# Phosphorylation sites in a Chlamydomonas reinhardtii stt7 knockout compared with wild type under anoxia

STT7 is a thylakoid kinase that is activated by the cytochrome b6f complex. It phosphorylates light-harvesting proteins so that antenna shifts from photosystem II towards photosystem I (a state transition). The stt7-17 line is a CRISPR–Cas9 knockout made in strain CC-125 using a hygromycin resistance cassette. Acetate-grown wild-type and knockout cells were shifted to anoxic State 2 conditions for 30 minutes before whole-cell phosphopeptides were enriched.

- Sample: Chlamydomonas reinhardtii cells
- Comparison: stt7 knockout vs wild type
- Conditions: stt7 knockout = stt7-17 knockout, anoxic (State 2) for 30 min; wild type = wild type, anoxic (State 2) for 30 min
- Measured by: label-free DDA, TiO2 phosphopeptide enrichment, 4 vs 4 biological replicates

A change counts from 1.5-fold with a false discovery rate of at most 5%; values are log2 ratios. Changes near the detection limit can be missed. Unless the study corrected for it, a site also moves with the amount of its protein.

Of 2635 phosphorylation sites compared, 2 were higher and 10 lower in “stt7 knockout” than in “wild type”.

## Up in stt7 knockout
psbD photosystem II protein D2 (CreCp.g802329_4532.1 T2): +2.8, 4/4 agree, q=0.0008; __unknown protein__ aka Cre03.g194050_4532.1 (CHLRE_03g194050v5 S12): +2.1, 4/4 agree, q=0.05.

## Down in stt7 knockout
Cytochrome b6-f complex subunit petO, chloroplastic (PETO T185 and/or S187): -4.2, 2/2 agree, q=0.01; __unknown protein__ aka Cre02.g081250_4532.3 (CHLRE_02g081250v5 T418): -4.1, 4/4 agree, q=0.04; PYK5 Pyruvate kinase aka Cre02.g147900_4532.1 (CHLRE_02g147900v5 T587): -3.9, 2/2 agree, q=0.02; __unknown protein__ aka Cre02.g081250_4532.3 (CHLRE_02g081250v5 T451): -3.8, 4/4 agree, q=0.008; Chlorophyll a-b binding protein CP29 (Lhcb4 T7): -3.2, 4/4 agree, q=0.008; TIC62 possible chloroplast protein translocon component Tic62 aka Cre06.g269050_4532.1 (CHLRE_06g269050v5 T72): -2.8, 4/4 agree, q=0.01; __unknown protein__ aka Cre02.g081250_4532.3 (CHLRE_02g081250v5 S444): -2.7, 4/4 agree, q=0.008; __unknown protein__ aka Cre02.g081250_4532.3 (CHLRE_02g081250v5 S514): -2.2, 4/4 agree, q=0.05; __unknown protein__ (CHLRE_11g467590v5 S41): -2.0, 4/4 agree, q=0.008; __unknown protein__ (CHLRE_08g367300v5 S5): -1.5, 4/4 agree, q=0.04.

Sites that fall in the knockout include CP29 (Lhcb4) T7 and PetO T185/S187, both recognised STT7-dependent phosphorylations, as well as TIC62 T72 and several sites on an uncharacterised protein. Phosphorylation of the D2 protein (psbD) at T2 is higher without STT7. The knockout is a single CRISPR-derived line.